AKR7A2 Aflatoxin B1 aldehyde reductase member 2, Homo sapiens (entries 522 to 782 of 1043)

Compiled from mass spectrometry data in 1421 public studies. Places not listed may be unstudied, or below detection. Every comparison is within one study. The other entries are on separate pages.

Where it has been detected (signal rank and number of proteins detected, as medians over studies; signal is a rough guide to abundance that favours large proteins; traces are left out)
• RCC4 cells | #1600 of 6300 (1 study)
• bronchial epithelial cells (Homo sapiens with Severe acute respiratory syndrome-related coronavirus) | #1500 of 5400 (1 study)
• HPAF-II cells | #1100 of 2700 (3 studies, 1000 to 1900)
• bronchial epithelial cells (Homo sapiens with Severe acute respiratory syndrome coronavirus 2) | #1500 of 5400 (1 study)
• 2102Ep cells | #1200 of 3200 (1 study)
• SNU-423 cells | #1700 of 6600 (1 study)
• BxPC-3 cells | #1200 of 3400 (2 studies)
• lymphoblastoid cells | #1200 of 3600 (2 studies, 1200 to 1300)
• T-ALL cells | #1400 of 4800 (2 studies, 1400 to 1500)
• SW48 cells | #1200 of 3400 (1 study)
• A431/CCKBR cells | #1200 of 3500 (1 study)
• astrocytes (Homo sapiens with Severe acute respiratory syndrome coronavirus 2) | #1500 of 5600 (1 study)
• RD cells | #1800 of 7700 (2 studies, 1700 to 1900)
• skin dermal-epidermal junction | #620 of 920 (1 study)
• dentate gyrus | #1400 of 4900 (1 study)
• SW480 and SW620 cells | #1200 of 3700 (1 study)
• sweat | #630 of 920 (2 studies, 610 to 640)
• podocytes | #1100 of 2700 (2 studies, 810 to 1300)
• cortical plate | #1100 of 2600 (1 study)
• foreskin fibroblasts | #1100 of 3000 (3 studies, 640 to 1800)
• hTERT RPE-1 cells | #1800 of 7100 (3 studies, 1100 to 1900)
• type 2 skeletal muscle fibers | #910 of 1900 (1 study)
• skull bone marrow | #1400 of 4300 (1 study)
• NCI-H1650 cells | #1200 of 3300 (1 study)
• SH-SY5Y cells | #1800 of 7500 (12 studies, middle half 1500 to 2100)
• cervical squamous cell carcinoma cells | #1700 of 6300 (1 study)
• triple-negative breast cancer cells | #1000 of 2300 (1 study)
• dorsolateral prefrontal cortex | #1100 of 2800 (1 study)
• OE33 cells | #1600 of 5500 (1 study)
• pancreatic ductal adenocarcinoma xenograft (Homo sapiens with Mus musculus) | #1100 of 2800 (1 study)
• RERF-LC-KJ cells | #1200 of 3300 (1 study)
• stem cell-derived cerebral organoids | #1600 of 5600 (1 study)
• head and neck squamous cell carcinoma tumor | #2000 of 9200 (1 study)
• SD-1 cells | #1600 of 5700 (1 study)
• bone marrow plasma cells | #1300 of 3900 (1 study)
• hepatocyte-like cells | #1200 of 3300 (1 study)
• SNU-C5 cells (Homo sapiens with Escherichia coli) | #2000 of 9100 (1 study)
• HGEK-16 gingival keratinocytes (Homo sapiens with Aggregatibacter actinomycetemcomitans) | #1200 of 3300 (1 study)
• H9 embryonic stem cells | #1400 of 4600 (1 study)
• EGI-1 cells | #1600 of 5800 (1 study)
• MDA-MB-468 cells | #1800 of 6700 (3 studies, 1700 to 1900)
• MNT-1 cells | #1600 of 5800 (2 studies, 960 to 2300)
• RT-112 cells | #1100 of 2600 (2 studies, 860 to 1300)
• SK-MEL-147 cells | #1900 of 8000 (1 study)
• NCI-H1975 cells | #1600 of 5500 (2 studies, 1500 to 1700)
• Ewing sarcoma xenograft tumors (Homo sapiens with Mus musculus) | #1600 of 5600 (1 study)
• SCC13 cells | #1400 of 4400 (1 study)
• 786-O cells | #880 of 1600 (1 study)
• T cells | #1300 of 3700 (7 studies, 350 to 2300)
• proximal tubular epithelial cells | #1700 of 6400 (1 study)
• DKFZ-BT66 cells | #1700 of 5700 (1 study)
• C-28/I2 cells | #1400 of 3800 (1 study)
• NALM-6 cells | #2000 of 8100 (1 study)
• cerebellar cortex | #850 of 1500 (1 study)
• BeWo b30 cells | #1400 of 4000 (1 study)
• T24 cells | #1500 of 4400 (4 studies, 1000 to 3000)
• EBC-1 cells | #1600 of 5000 (2 studies, 1500 to 1600)
• circulating osteoprogenitor cells | #1200 of 2900 (1 study)
• OKF6/TERT1 cells | #1400 of 4100 (1 study)
• 293T cells (Homo sapiens with Severe acute respiratory syndrome coronavirus 2) | #1900 of 7600 (1 study)
• glioma stem cells | #1900 of 7000 (3 studies, 1100 to 2000)
• MRC-5 cells | #1300 of 3600 (2 studies, 740 to 1900)
• drain fluid | #860 of 1500 (1 study)
• SK-HEP-1 cells | #1300 of 3600 (1 study)
• CFPAC-1 cells | #1000 of 2200 (2 studies, 920 to 1200)
• induced pluripotent stem cells | #1900 of 7300 (18 studies, middle half 1600 to 2300)
• keratinocytes | #1400 of 4000 (5 studies, 880 to 1500)
• glioblastoma stem cells | #1200 of 2900 (2 studies, 770 to 1700)
• SiHa cells | #850 of 1400 (1 study)
• N/TERT keratinocytes | #1500 of 4700 (1 study)
• epiretinal membrane | #760 of 1200 (1 study)
• NCI-H838 cells | #1300 of 3100 (1 study)
• SU.86.86 cells | #2000 of 7900 (1 study)
• HK-2 cells (Homo sapiens with Severe acute respiratory syndrome coronavirus 2) | #1500 of 4300 (1 study)
• A549 cells (Homo sapiens with Influenza A virus) | #1900 of 7100 (4 studies, 1400 to 3000)
• HGEK-16 gingival keratinocytes (Homo sapiens with Aggregatibacter aphrophilus with Aggregatibacter actinomycetemcomitans) | #1300 of 3300 (1 study)
• JHOC-5 cells | #1900 of 6900 (2 studies, 1800 to 2000)
• Hs68 cells | #770 of 1200 (1 study)
• T2 cells | #1600 of 4700 (1 study)
• hematopoietic stem cells | #1300 of 3500 (1 study)
• pleura | #1700 of 5500 (1 study)
• pelvis | #1700 of 5400 (1 study)
• Calu-3 cells (Homo sapiens with Severe acute respiratory syndrome coronavirus 2) | #2000 of 7400 (4 studies, 870 to 3000)
• pancreatic tumor stroma | #1000 of 1900 (1 study)
• NCH82 cells | #1200 of 2600 (1 study)
• HT-1080 cells | #1600 of 5000 (5 studies, 1100 to 2700)
• pancreatic tumor epithelium | #1300 of 3200 (1 study)
• SK-N-BE(2) cells | #1900 of 6600 (2 studies, 1000 to 2700)
• NB4 cells | #1800 of 6000 (1 study)
• gingival crevicular fluid (Homo sapiens with microbial community) | #1100 of 2500 (1 study)
• LS1034 cells | #2100 of 7900 (1 study)
• craniopharyngioma | #1400 of 3600 (1 study)
• HPAC cells | #1100 of 2400 (3 studies, 890 to 1200)
• BT12 cells | #1100 of 2400 (1 study)
• HaCaT cells | #1300 of 3200 (8 studies, middle half 1100 to 1900)
• astrocytes | #1500 of 4000 (3 studies, 1100 to 1600)
• trophectoderm stem cells | #1300 of 3000 (1 study)
• meibomian gland carcinoma cells | #1400 of 3800 (1 study)
• UPMM3 cells | #1300 of 3200 (1 study)
• DLD-1 cells | #1600 of 4600 (7 studies, 1300 to 2500)
• RKO cells | #1800 of 5600 (8 studies, middle half 1600 to 2100)
• muscle-tendon tissue | #1300 of 3000 (1 study)
• Huh7 cells | #2000 of 7200 (11 studies, middle half 1300 to 2700)
• umbilical cord blood | #1100 of 2200 (1 study)
• proximal colon | #940 of 1600 (1 study)
• iPSC-derived cardiac cells | #2000 of 6800 (1 study)
• endothelial cells | #1600 of 4300 (1 study)
• stratum corneum | #1400 of 3500 (1 study)
• placenta barrier model | #2000 of 7000 (1 study)
• HGEK-16 gingival keratinocytes | #1300 of 3100 (1 study)
• adipose-derived stem cells | #1300 of 3100 (1 study)
• epidermis | #1200 of 2600 (1 study)
• SNU-C5 cells | #2100 of 8000 (1 study)
• placental villi (Homo sapiens with Zika virus) | #1400 of 3200 (1 study)
• intrahepatic cholangiocarcinoma cell lines | #1200 of 2700 (1 study)
• dermal lymphatic endothelial cells | #1600 of 4600 (1 study)
• glioblastoma primary cells | #1400 of 3200 (1 study)
• hippocampal graft (Homo sapiens with Mus musculus) | #2100 of 7600 (1 study)
• iPSC-derived cortical neurons | #1800 of 5500 (2 studies, 660 to 2900)
• CuFi-5 cells | #1500 of 3700 (1 study)
• alveolar type 2 epithelial cells | #1200 of 2600 (1 study)
• Huh7 cells (Homo sapiens with Poliovirus) | #1000 of 1800 (1 study)
• A549 cells | #2000 of 6500 (24 studies, middle half 1700 to 2100)
• KBM-7 cells | #2100 of 7500 (1 study)
• NCI-H23 cells | #1900 of 6100 (2 studies, 1100 to 2700)
• GP2d cells | #1900 of 6200 (1 study)
• SK-N-SH cells (Homo sapiens with Severe acute respiratory syndrome coronavirus 2) | #1700 of 4600 (1 study)
• distal colon | #970 of 1600 (1 study)
• OV81.2 cells | #2100 of 7200 (1 study)
• U2OS cells | #1900 of 5900 (16 studies, middle half 1500 to 2200)
• Calu-3 cells | #2100 of 7400 (2 studies, 2100 to 2200)
• Huh-7 Lunet cells | #1300 of 2700 (1 study)
• PLB-985 cells | #1900 of 5900 (1 study)
• iPSC-derived cardiomyocyte differentiation culture | #1600 of 4400 (1 study)
• Hs 766T cells | #1200 of 2400 (2 studies, 1100 to 1400)
• SUM159PT cells | #1900 of 5600 (5 studies, 680 to 4500)
• DKFZ-BT40 cells | #1900 of 5600 (1 study)
• HaCaT cells (Homo sapiens with Human alphaherpesvirus 1) | #1900 of 5800 (1 study)
• placental villi | #1400 of 3200 (1 study)
• intervertebral disc (Homo sapiens with Mycobacterium tuberculosis) | #940 of 1400 (1 study)
• HFFF-TERT fibroblasts | #2100 of 6900 (2 studies, 1700 to 2500)
• Huh7 cells (Homo sapiens with Severe acute respiratory syndrome coronavirus 2) | #2000 of 5900 (2 studies, 1200 to 2700)
• skin-derived mast cells | #1600 of 4100 (1 study)
• A549 cells (Homo sapiens with Influenza B virus) | #1900 of 5300 (1 study)
• KG-1 cells | #2000 of 6000 (1 study)
• liver sinusoidal endothelial cells | #2100 of 6800 (1 study)
• Capan-2 cells | #1300 of 2400 (3 studies, 1200 to 1300)
• HFFF-TERT fibroblasts (Homo sapiens with Vaccinia virus) | #2100 of 6900 (2 studies, 1900 to 2400)
• imBMEP-A cells | #1500 of 3500 (1 study)
• 293T cells | #1900 of 5400 (2 studies)
• uterine fluid | #1300 of 2400 (1 study)
• H1792 cells | #1400 of 2900 (1 study)
• MRC-5 cells (Homo sapiens with Simian adenovirus Y25 with Severe acute respiratory syndrome coronavirus 2) | #2000 of 5900 (1 study)
• mammary epithelial and breast cancer cell lines | #1700 of 4300 (1 study)
• skull | #1700 of 4200 (2 studies, 1200 to 2200)
• A549 cells (Homo sapiens with Severe acute respiratory syndrome coronavirus 2) | #1800 of 4500 (3 studies, 1700 to 2000)
• decidua | #1200 of 1900 (1 study)
• HPDE cells | #1300 of 2500 (1 study)
• OCI-Ly1 cells | #2400 of 7900 (1 study)
• SK-BR-3 cells | #2000 of 5600 (3 studies, 1300 to 3600)
• A673 cells | #2100 of 5900 (2 studies, 1800 to 2400)
• IGROV1 cells | #1900 of 5200 (1 study)
• KM12 cells | #2200 of 6700 (1 study)
• CaOV3 cells | #1900 of 5000 (1 study)
• BT-549 cells | #2100 of 5900 (4 studies, 1200 to 2400)
• THP-1 macrophages (Homo sapiens with Vaccinia virus) | #2300 of 7200 (1 study)
• H4 neuroglioma cells | #1600 of 3500 (1 study)
• cardiac microtissue | #1600 of 3300 (1 study)
• LUHMES cells | #1900 of 4700 (2 studies, 1700 to 2100)
• ERα-CALUX cells | #1900 of 4700 (1 study)
• A2780 cells | #2400 of 7600 (2 studies, 2300 to 2500)
• OVCAR-8 cells | #2200 of 6300 (2 studies, 1700 to 2700)
• activated CD4+ T cells | #1600 of 3400 (1 study)
• skin mast cells | #1500 of 2900 (1 study)
• 92-1 cells | #1500 of 2900 (1 study)
• NCI-H292 cells | #1300 of 2000 (1 study)
• SK-N-BE(2)-C cells | #1900 of 4700 (1 study)
• OMM2.3 cells | #1600 of 3300 (1 study)
• low-density neutrophils | #1600 of 3200 (1 study)
• fibroblasts (Homo sapiens with human cytomegalovirus) | #2300 of 6600 (1 study)
• MOLT-4 cells | #2100 of 5600 (2 studies, 1900 to 2300)
• HPNE cells | #2000 of 4900 (1 study)
• HSMM-C3 cells | #1800 of 4100 (1 study)
• hepatic stellate cells | #2300 of 6400 (1 study)
• metastatic pancreatic ductal adenocarcinoma tumor | #2400 of 7000 (1 study)
• UPMD2 cells | #1600 of 3200 (1 study)
• Huh7 cells (Homo sapiens with SARS coronavirus) | #2300 of 6500 (1 study)
• embryoid bodies | #2400 of 7200 (1 study)
• tumor interstitial fluid | #1400 of 2200 (1 study)
• OVCAR-3 cells | #2700 of 8700 (2 studies, 2100 to 3300)
• KYSE-270 cells | #2600 of 8300 (1 study)
• HD-MB03 cells | #1900 of 4300 (2 studies, 1800 to 2000)
• Huh7 cells (Homo sapiens with Zika virus) | #1200 of 1800 (1 study)
• HFF-1 cells (Homo sapiens with Human betaherpesvirus 5) | #2100 of 5100 (1 study)
• hTERT-BJ-5ta fibroblasts | #1400 of 2300 (1 study)
• MKN cells | #1400 of 2200 (1 study)
• C1R cells | #1400 of 2200 (1 study)
• trophectoderm-like cells | #2700 of 8600 (1 study)
• bone marrow stromal stem cells | #1800 of 3700 (1 study)
• SUIT-2 cells | #1500 of 2500 (1 study)
• SK-N-SH cells | #1700 of 3300 (1 study)
• SU-DIPGXIII cells | #1500 of 2600 (1 study)
• A549 cells (Homo sapiens with Simian adenovirus Y25 with Severe acute respiratory syndrome coronavirus 2) | #2300 of 6400 (1 study)
• ovarian clear cell carcinoma cells | #2300 of 6100 (1 study)
• SeAx cells | #1700 of 3500 (1 study)
• Patu-T cells | #1500 of 2800 (1 study)
• fibroblasts (Homo sapiens with Murine respirovirus) | #2500 of 7300 (1 study)
• embryonic stem cells | #2500 of 7100 (6 studies, 1400 to 3300)
• RH36 cells | #1900 of 4300 (1 study)
• synovial membrane | #2500 of 7000 (1 study)
• NUGC cells | #1400 of 2200 (1 study)
• HFFF-TERT fibroblasts (Homo sapiens with Human betaherpesvirus 5) | #2500 of 7000 (2 studies, 2200 to 2700)
• HEL cells | #2200 of 5500 (1 study)
• HCT-15 cells | #2300 of 5900 (2 studies, 2000 to 2500)
• Huh7 cells (Homo sapiens with MERS coronavirus) | #2500 of 6900 (1 study)
• UM-UC-3 cells | #2100 of 5200 (1 study)
• ES-2 cells | #2100 of 4800 (1 study)
• HSC-6 cells | #1700 of 3200 (1 study)
• SK-N-SH cells (Homo sapiens with West Nile virus) | #1700 of 3200 (1 study)
• CHME3 cells | #1900 of 3800 (1 study)
• SK-N-SH cells (Homo sapiens with Japanese encephalitis virus) | #1700 of 3200 (1 study)
• OCI-AML3 cells | #2000 of 4300 (3 studies, 1000 to 2200)
• JSQ-3 cells | #1700 of 3300 (1 study)
• KG-1a cells | #2400 of 6000 (1 study)
• HFFF2 cells (Homo sapiens with Human betaherpesvirus 5) | #2500 of 6800 (1 study)
• 1BR3-hTERT cells | #2600 of 7400 (1 study)
• pelvis bone marrow | #2300 of 5500 (1 study)
• amniotic fluid cells | #1400 of 2200 (2 studies, 1100 to 1800)
• HFFF-TERT fibroblasts (Homo sapiens with human cytomegalovirus) | #2300 of 5800 (1 study)
• Huh7 xenograft tumor (Homo sapiens with Mus musculus) | #2100 of 4400 (1 study)
• NT2-D1 cells | #2200 of 4800 (1 study)
• PL45 cells | #1500 of 2500 (1 study)
• bladder cancer cell lines | #2200 of 4900 (1 study)
• pancreatic stroma | #1400 of 2000 (1 study)
• N/TERT-1 keratinocytes | #2600 of 6900 (1 study)
• NB1 cells | #2900 of 8300 (2 studies, 1900 to 3900)
• MCF10A cells | #1800 of 3400 (9 studies, middle half 1400 to 2000)
• cancer cell lines | #2600 of 6900 (2 studies, 1800 to 3500)
• neuroblastoma cells | #1900 of 3800 (1 study)
• iPS cells | #2100 of 4300 (3 studies, 1600 to 2700)
• ChiPS4 cells | #2000 of 3900 (1 study)
• PC-3 and PC-3M cells | #1600 of 2600 (1 study)
• pluripotent stem cells | #2400 of 5600 (1 study)
• adipose tissue mast cells | #1700 of 3000 (1 study)
• 3D bone model | #1900 of 3300 (1 study)
• WI-38 cells | #1600 of 2500 (1 study)
• WM-266-4 cells | #1600 of 2500 (1 study)
• OCI cells | #1700 of 2900 (1 study)
• WPMY-1 cells | #1800 of 3100 (1 study)
• K029A cells | #2600 of 6300 (1 study)
• CD8+ CAR-T cells | #2600 of 6400 (1 study)
• fibroblasts (Homo sapiens with Human betaherpesvirus 5) | #2700 of 6900 (1 study)
• A-498 cells | #2900 of 7400 (1 study)
• MEG-01 cells | #2900 of 7300 (2 studies, 2700 to 3000)
• RC-K8 cells | #3000 of 7800 (1 study)
• A1847 cells | #2300 of 4400 (1 study)
• renal proximal tubular epithelial cells | #3000 of 7500 (1 study)
• SCC-25 cells | #2000 of 3300 (1 study)
• LM2 cells | #3000 of 7400 (1 study)
• D283 Med cells | #3500 of 9600 (1 study)
• renal proximal tubular epithelial cells (Homo sapiens with BK polyomavirus) | #3100 of 7500 (1 study)